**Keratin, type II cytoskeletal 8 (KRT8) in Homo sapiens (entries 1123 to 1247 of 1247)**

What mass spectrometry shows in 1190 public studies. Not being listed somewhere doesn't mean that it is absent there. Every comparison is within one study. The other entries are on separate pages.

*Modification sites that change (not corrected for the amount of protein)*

* S258 phosphorylation (P05787): human OVCAR5 ovarian cancer cells | cisplatin for 24 h vs untreated, V5-CT45 cells | 3.7-fold higher (n=4)
* S258 phosphorylation (P05787): human pancreatic ductal adenocarcinoma cells | copanlisib (24 h) vs vehicle control (24 h) | 2.5-fold higher (n=3)
* S258 phosphorylation (P05787): human pancreatic ductal adenocarcinoma cells | copanlisib plus subasumstat (24 h) vs vehicle control (24 h) | 2.8-fold higher (n=3)
* S258 phosphorylation (P05787): human retinal pigment epithelial cells | USP7 inhibitor (4 h) vs untreated | 1.3-fold higher (n=2)
* S258 phosphorylation (P05787): human retinal pigment epithelial cells | okadaic acid vs untreated | 8.1-fold higher (n=3)
* S258 phosphorylation (P05787): human RPE-1 retinal pigment epithelial cells | DYRK1A(WT)-SFB overexpression vs parental | 2.7-fold higher (n=4)
* S258 phosphorylation (P05787): human RPE-1 retinal pigment epithelial cells | kinase-dead DYRK1A(K188R)-SFB vs wild-type DYRK1A-SFB overexpression | 3.8-fold lower (n=4)
* S258 phosphorylation (P05787): human SW-480 colorectal adenocarcinoma cells | LB-100 (4 µM, 12 h) vs untreated | 1.7-fold higher (n=4)
* S27 phosphorylation (P05787): human OVCAR5 ovarian cancer cells | cisplatin for 24 h vs untreated, V5 control cells | 2.7-fold higher (n=4)
* S27 phosphorylation (P05787): human PANC-1 pancreatic carcinoma cells | vvDD-IL2 vaccinia virus infection vs mock | 1.4-fold lower (n=4)
* S27 phosphorylation (P05787): human retinal pigment epithelial cells | okadaic acid vs untreated | 2.1-fold higher (n=3)
* S27 phosphorylation (P05787): human pluripotent stem cells differentiating into cerebral organoids | 8 days vs 0 min of differentiation | 1.5-fold lower (n=4)
* S27 phosphorylation (P05787): human SW-480 colorectal adenocarcinoma cells | LB-100 (4 µM, 12 h) vs untreated | 3.5-fold higher (n=4)
* S274 phosphorylation (P05787): human 59M ovarian cancer cells | CT45 siRNA vs control siRNA, untreated | 2.3-fold lower (n=4)
* S274 phosphorylation (P05787): human 59M ovarian cancer cells | CT45 siRNA vs control siRNA, carboplatin | 2-fold lower (n=4)
* S274 phosphorylation (P05787): human MCF7 breast cancer cells | tamoxifen-resistant (TAMR) vs parental, both serum-starved and unstimulated | 3.1-fold lower (n=3)
* S274 phosphorylation (P05787): human pancreatic ductal adenocarcinoma cells | copanlisib plus subasumstat (24 h) vs vehicle control (24 h) | 1.8-fold higher (n=3)
* S274 phosphorylation (P05787): human RPE-1 retinal pigment epithelial cells | DYRK1A(WT)-SFB overexpression vs parental | 2.6-fold higher (n=4)
* S274 phosphorylation (P05787): human RPE-1 retinal pigment epithelial cells | kinase-dead DYRK1A(K188R)-SFB vs wild-type DYRK1A-SFB overexpression | 3.1-fold lower (n=4)
* S274 phosphorylation (P05787): human pluripotent stem cells differentiating into cerebral organoids | 4 days vs 0 min of differentiation | 1.5-fold lower (n=4)
* S274 phosphorylation (P05787): human pluripotent stem cells differentiating into cerebral organoids | 8 days vs 0 min of differentiation | 1.4-fold lower (n=4)
* S274 phosphorylation (P05787): human SW-480 colorectal adenocarcinoma cells | LB-100 (4 µM, 12 h) vs untreated | 2.7-fold higher (n=4)
* S280 phosphorylation (P05787): human PANC-1 pancreatic carcinoma cells | vvDD-IL2 vaccinia virus infection vs mock | 1.3-fold lower (n=4)
* S280 phosphorylation (P05787): human pancreatic ductal adenocarcinoma cells | copanlisib (24 h) vs vehicle control (24 h) | 2-fold higher (n=3)
* S280 phosphorylation (P05787): human pancreatic ductal adenocarcinoma cells | copanlisib plus subasumstat (24 h) vs vehicle control (24 h) | 2-fold higher (n=3)
* S280 phosphorylation (P05787): human SW-480 colorectal adenocarcinoma cells | LB-100 (4 µM, 12 h) vs untreated | 4-fold higher (n=4)
* S291 phosphorylation (P05787): human HCT116 cells | Salmonella infection (30 min) vs uninfected | 2-fold higher (n=3)
* S291 phosphorylation (P05787): human HCT116 cells | Salmonella infection (2 h) vs uninfected | 2.4-fold higher (n=3)
* S291 phosphorylation (P05787): human pancreatic ductal adenocarcinoma cells | copanlisib (24 h) vs vehicle control (24 h) | 2.7-fold higher (n=3)
* S291 phosphorylation (P05787): human pancreatic ductal adenocarcinoma cells | copanlisib plus subasumstat (24 h) vs vehicle control (24 h) | 2.5-fold higher (n=3)
* S291 phosphorylation (P05787): human retinal pigment epithelial cells | okadaic acid vs untreated | 2.9-fold higher (n=3)
* S291 phosphorylation (P05787): human RPE-1 retinal pigment epithelial cells | DYRK1A(WT)-SFB overexpression vs parental | 2.5-fold higher (n=4)
* S291 phosphorylation (P05787): human RPE-1 retinal pigment epithelial cells | kinase-dead DYRK1A(K188R)-SFB vs wild-type DYRK1A-SFB overexpression | 2.4-fold lower (n=4)
* S291 phosphorylation (P05787): human SW-480 colorectal adenocarcinoma cells | LB-100 (4 µM, 12 h) vs untreated | 1.6-fold higher (n=4)
* S31 phosphorylation (P05787): human pancreatic ductal adenocarcinoma cells | copanlisib (24 h) vs vehicle control (24 h) | 2.7-fold higher (n=3)
* S31 phosphorylation (P05787): human pancreatic ductal adenocarcinoma cells | copanlisib plus subasumstat (24 h) vs vehicle control (24 h) | 2.8-fold higher (n=3)
* S315 phosphorylation (P05787): human DLD-1 cells | 10% serum (10 min) vs untreated | 2-fold lower (n=4)
* S330 phosphorylation (P05787): human HCT116 cells | Salmonella infection (30 min) vs uninfected | 1.5-fold higher (n=3)
* S34 phosphorylation (P05787): human pancreatic ductal adenocarcinoma cells | copanlisib (24 h) vs vehicle control (24 h) | 2.3-fold higher (n=3)
* S34 phosphorylation (P05787): human pancreatic ductal adenocarcinoma cells | copanlisib plus subasumstat (24 h) vs vehicle control (24 h) | 2.3-fold higher (n=3)
* S34 phosphorylation (P05787): human retinal pigment epithelial cells | okadaic acid vs untreated | 3.3-fold higher (n=3)
* S34 phosphorylation (P05787): human RPE-1 retinal pigment epithelial cells | DYRK1A(WT)-SFB overexpression vs parental | 2.9-fold higher (n=4)
* S34 phosphorylation (P05787): human RPE-1 retinal pigment epithelial cells | kinase-dead DYRK1A(K188R)-SFB vs wild-type DYRK1A-SFB overexpression | 2.9-fold lower (n=4)
* S34 phosphorylation (P05787): human SW-480 colorectal adenocarcinoma cells | LB-100 (4 µM, 12 h) vs untreated | 3.5-fold higher (n=4)
* S35 phosphorylation (P05787): human SW-480 colorectal adenocarcinoma cells | LB-100 (4 µM, 12 h) vs untreated | quantified only in LB-100 (n=4)
* S37 phosphorylation (P05787): human PANC-1 pancreatic carcinoma cells | vvDD-IL2 vaccinia virus infection vs mock | 1.6-fold higher (n=4)
* S37 phosphorylation (P05787): human retinal pigment epithelial cells | okadaic acid vs untreated | 3-fold higher (n=3)
* S37 phosphorylation (P05787): human RPE-1 retinal pigment epithelial cells | DYRK1A(WT)-SFB overexpression vs parental | 4.4-fold higher (n=4)
* S37 phosphorylation (P05787): human RPE-1 retinal pigment epithelial cells | kinase-dead DYRK1A(K188R)-SFB vs wild-type DYRK1A-SFB overexpression | 5.1-fold lower (n=4)
* S37 phosphorylation (P05787): human pluripotent stem cells differentiating into cerebral organoids | 1 day vs 0 min of differentiation | 1.5-fold lower (n=4)
* S37 phosphorylation (P05787): human pluripotent stem cells differentiating into cerebral organoids | 4 days vs 0 min of differentiation | 1.6-fold lower (n=4)
* S37 phosphorylation (P05787): human pluripotent stem cells differentiating into cerebral organoids | 8 days vs 0 min of differentiation | 1.7-fold lower (n=4)
* S37 phosphorylation (P05787): human SW-480 colorectal adenocarcinoma cells | LB-100 (4 µM, 12 h) vs untreated | 2-fold higher (n=4)
* S39 phosphorylation (P05787): human OE19 oesophageal adenocarcinoma cells | lapatinib (24 h) vs DMSO | 3-fold lower (n=3)
* S39 phosphorylation (P05787): human retinal pigment epithelial cells | okadaic acid vs untreated | 2.8-fold higher (n=3)
* S39 phosphorylation (P05787): human RPE-1 retinal pigment epithelial cells | DYRK1A(WT)-SFB overexpression vs parental | 1.9-fold higher (n=4)
* S39 phosphorylation (P05787): human RPE-1 retinal pigment epithelial cells | kinase-dead DYRK1A(K188R)-SFB vs wild-type DYRK1A-SFB overexpression | 1.8-fold lower (n=4)
* S39 phosphorylation (P05787): human pluripotent stem cells differentiating into cerebral organoids | 4 days vs 0 min of differentiation | 1.7-fold lower (n=4)
* S39 phosphorylation (P05787): human pluripotent stem cells differentiating into cerebral organoids | 8 days vs 0 min of differentiation | 1.9-fold lower (n=4)
* S400 phosphorylation (P05787): human SW-480 colorectal adenocarcinoma cells | LB-100 (4 µM, 12 h) vs untreated | 4.5-fold higher (n=4)
* S404 phosphorylation (P05787): human HCT116 cells | Salmonella infection (30 min) vs uninfected | 8-fold higher (n=3)
* S404 phosphorylation (P05787): human HCT116 cells | Salmonella infection (2 h) vs uninfected | 9.1-fold higher (n=3)
* S410 phosphorylation (P05787): human PANC-1 pancreatic carcinoma cells | vvDD-IL2 vaccinia virus infection vs mock | 1.7-fold lower (n=4)
* S410 phosphorylation (P05787): human pancreatic ductal adenocarcinoma cells | copanlisib (24 h) vs vehicle control (24 h) | 2.1-fold higher (n=3)
* S410 phosphorylation (P05787): human pancreatic ductal adenocarcinoma cells | copanlisib plus subasumstat (24 h) vs vehicle control (24 h) | 2.1-fold higher (n=3)
* S410 phosphorylation (P05787): human retinal pigment epithelial cells | okadaic acid vs untreated | 2.6-fold higher (n=3)
* S410 phosphorylation (P05787): human SW-480 colorectal adenocarcinoma cells | LB-100 (4 µM, 12 h) vs untreated | 4-fold higher (n=4)
* S43 phosphorylation (P05787): human 5637 bladder cancer cells | hypoxia and glucose deprivation vs normoxia and glucose-replete | 5.1-fold higher (n=3)
* S43 phosphorylation (P05787): human 59M ovarian cancer cells | CT45 siRNA vs control siRNA, carboplatin | 2.1-fold lower (n=4)
* S43 phosphorylation (P05787): human A549-ACE2 cells | SARS-CoV-2 infection (24 h) vs mock | 4.6-fold higher (n=3)
* S43 phosphorylation (P05787): human liver cancer cells | PIM3 overexpression vs control | 1.7-fold higher (n=3)
* S43 phosphorylation (P05787): human pluripotent stem cells differentiating into cerebral organoids | 1 day vs 0 min of differentiation | 1.6-fold lower (n=4)
* S43 phosphorylation (P05787): human pluripotent stem cells differentiating into cerebral organoids | 4 days vs 0 min of differentiation | 2-fold lower (n=4)
* S43 phosphorylation (P05787): human pluripotent stem cells differentiating into cerebral organoids | 8 days vs 0 min of differentiation | 2.1-fold lower (n=4)
* S43 phosphorylation (P05787): human SW-480 colorectal adenocarcinoma cells | LB-100 (4 µM, 12 h) vs untreated | 2.2-fold higher (n=4)
* S43 phosphorylation (P05787): human T24 bladder cancer cells | hypoxia and glucose deprivation vs normoxia and glucose-replete | 9.5-fold higher (n=3)
* S432 phosphorylation (P05787): human MCF-7 breast cancer cells | FGF4 (1 h) vs untreated | 5.4-fold higher (n=3)
* S432 phosphorylation (P05787): human MDA-MB-231 breast cancer cells | 500 nM HSND80 (24 h) vs DMSO | 2.5-fold lower (n=4)
* S44 phosphorylation (P05787): human liver cancer cells | PIM3 overexpression vs control | 1.8-fold higher (n=3)
* S451 phosphorylation (P05787): human PANC-1 pancreatic carcinoma cells | vvDD-IL2 vaccinia virus infection vs mock | 1.5-fold higher (n=4)
* S475 phosphorylation (P05787): human A549 cells | HBSS starvation (1 h) vs fed DMEM | 2.2-fold lower (n=6)
* S475 phosphorylation (P05787): human DLD-1 cells | 10% serum (10 min) vs untreated | 6.1-fold higher (n=4)
* S475 phosphorylation (P05787): human HaCaT cells | 10% serum (10 min) vs untreated | 9.8-fold higher (n=4)
* S475 phosphorylation (P05787): human MCF-7 breast cancer cells | FGF4 (1 h) vs untreated | 5.9-fold higher (n=3)
* S475 phosphorylation (P05787): human ML-1 cells | 10% serum (10 min) vs untreated | 3.3-fold higher (n=4)
* S475 phosphorylation (P05787): human OE19 oesophageal adenocarcinoma cells | lapatinib (24 h) vs DMSO | 2.3-fold lower (n=3)
* S475 phosphorylation (P05787): human OVCAR5 ovarian cancer cells | cisplatin for 24 h vs untreated, V5-CT45 cells | 1.7-fold higher (n=4)
* S475 phosphorylation (P05787): human PANC-1 pancreatic carcinoma cells | vvDD-IL2 vaccinia virus infection vs mock | 1.9-fold higher (n=4)
* S475 phosphorylation (P05787): human pancreatic ductal adenocarcinoma cells | copanlisib (24 h) vs vehicle control (24 h) | 2-fold higher (n=3)
* S475 phosphorylation (P05787): human pancreatic ductal adenocarcinoma cells | copanlisib plus subasumstat (24 h) vs vehicle control (24 h) | 2.1-fold higher (n=3)
* S475 phosphorylation (P05787): human retinal pigment epithelial cells | okadaic acid vs untreated | 6.6-fold higher (n=3)
* S475 phosphorylation (P05787): human RPE-1 retinal pigment epithelial cells | DYRK1A(WT)-SFB overexpression vs parental | 2.9-fold higher (n=4)
* S475 phosphorylation (P05787): human RPE-1 retinal pigment epithelial cells | kinase-dead DYRK1A(K188R)-SFB vs wild-type DYRK1A-SFB overexpression | 1.7-fold lower (n=4)
* S475 phosphorylation (P05787): human SW-480 colorectal adenocarcinoma cells | LB-100 (4 µM, 12 h) vs untreated | 3.5-fold higher (n=4)
* S477 phosphorylation (P05787): human DLD-1 cells | 10% serum (10 min) vs untreated | 210-fold lower (n=4)
* S477 phosphorylation (P05787): human pancreatic ductal adenocarcinoma cells | copanlisib (24 h) vs vehicle control (24 h) | 2.2-fold higher (n=3)
* S477 phosphorylation (P05787): human pancreatic ductal adenocarcinoma cells | copanlisib plus subasumstat (24 h) vs vehicle control (24 h) | 2.2-fold higher (n=3)
* S477 phosphorylation (P05787): human retinal pigment epithelial cells | okadaic acid vs untreated | 5-fold higher (n=3)
* S477 phosphorylation (P05787): human RPE-1 retinal pigment epithelial cells | DYRK1A(WT)-SFB overexpression vs parental | 2.7-fold higher (n=4)
* S477 phosphorylation (P05787): human RPE-1 retinal pigment epithelial cells | kinase-dead DYRK1A(K188R)-SFB vs wild-type DYRK1A-SFB overexpression | 2.6-fold lower (n=4)
* S478 phosphorylation (P05787): human DLD-1 cells | 10% serum (10 min) vs untreated | 1.5-fold higher (n=4)
* S478 phosphorylation (P05787): human OVCAR5 ovarian cancer cells | cisplatin for 24 h vs untreated, V5-CT45 cells | 2.7-fold higher (n=4)
* S478 phosphorylation (P05787): human pancreatic ductal adenocarcinoma cells | copanlisib (24 h) vs vehicle control (24 h) | 2.2-fold higher (n=3)
* S478 phosphorylation (P05787): human pancreatic ductal adenocarcinoma cells | copanlisib plus subasumstat (24 h) vs vehicle control (24 h) | 2.3-fold higher (n=3)
* S478 phosphorylation (P05787): human retinal pigment epithelial cells | okadaic acid vs untreated | 3.6-fold higher (n=3)
* S74 phosphorylation (P05787): human HCT116 cells | Salmonella infection (30 min) vs uninfected | 1.6-fold higher (n=3)
* S74 phosphorylation (P05787): human pancreatic islets from an organ donor | GLP-1 (100 nM) vs buffer with 10 mM glucose | 9.7-fold lower (n=4)
* S9 phosphorylation (P05787): human SW-480 colorectal adenocarcinoma cells | LB-100 (4 µM, 12 h) vs untreated | 4.7-fold higher (n=4)
* T131 phosphorylation (P05787): human HepG2 cells | 10% serum (10 min) vs untreated | 11-fold higher (n=4)
* T26 phosphorylation (P05787): human A549-ACE2 cells | SARS-CoV-2 infection (24 h) vs mock | 1.9-fold higher (n=3)
* T26 phosphorylation (P05787): human OVCAR5 ovarian cancer cells | cisplatin for 24 h vs untreated, V5-CT45 cells | 24-fold lower (n=4)
* T26 phosphorylation (P05787): human retinal pigment epithelial cells | USP7 inhibitor (2 h) vs untreated | 1.7-fold higher (n=3)
* T26 phosphorylation (P05787): human retinal pigment epithelial cells | USP7 inhibitor (4 h) vs untreated | 2-fold higher (n=2)
* T26 phosphorylation (P05787): human retinal pigment epithelial cells | okadaic acid vs untreated | 1.5-fold higher (n=3)
* T305 phosphorylation (P05787): human BT-474 cells | 10% serum (10 min) vs untreated | 8.2-fold lower (n=4)
* T413 phosphorylation (P05787): human pancreatic ductal adenocarcinoma cells | copanlisib (24 h) vs vehicle control (24 h) | 3.3-fold higher (n=3)
* T413 phosphorylation (P05787): human pancreatic ductal adenocarcinoma cells | copanlisib plus subasumstat (24 h) vs vehicle control (24 h) | 3.1-fold higher (n=3)
* T431 phosphorylation (P05787): human MCF-7 breast cancer cells | FGF4 (1 h) vs untreated | 4.6-fold higher (n=3)
* T97 phosphorylation (P05787): human PANC-1 pancreatic carcinoma cells | vvDD-IL2 vaccinia virus infection vs mock | 2.9-fold higher (n=4)
* Y204 phosphorylation (P05787): human SW620 colorectal carcinoma cells | regorafenib, selumetinib, vemurafenib and GDC-0994 combination vs vehicle | 2.1-fold higher (n=2)
* Y267 phosphorylation (P05787): human K562 chronic myeloid leukemia cells and their imatinib-resistant derivative ImR | imatinib-resistant ImR vs parental K562, both drug-free | 3.4-fold higher (n=4)
* Y267 phosphorylation (P05787): human K562 chronic myeloid leukemia cells and their imatinib-resistant derivative ImR | imatinib vs untreated in K562 | 2.5-fold higher (n=4)
* Y267 phosphorylation (P05787): human SW-480 colorectal adenocarcinoma cells | LB-100 (4 µM, 12 h) vs untreated | 1.6-fold higher (n=4)
* Y437 phosphorylation (P05787): human HepG2 cells | 10% serum (10 min) vs untreated | 57-fold higher (n=4)
* Y437 phosphorylation (P05787): human ML-1 cells | 10% serum (10 min) vs untreated | 13-fold lower (n=4)